**8-Oxo-2'-deoxyadenosine**

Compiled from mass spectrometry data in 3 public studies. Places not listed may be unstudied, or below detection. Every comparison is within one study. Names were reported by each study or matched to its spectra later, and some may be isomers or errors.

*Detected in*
* heart (Mus musculus) — 1 study
* small intestine lumen (microbial community with Homo sapiens) — 1 study
* stool (microbial community with Homo sapiens) — 1 study

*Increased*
* liver of adult male C57BL/6 mice; daytime feeding vs night feeding, collected at ZT23: 3× (n=3)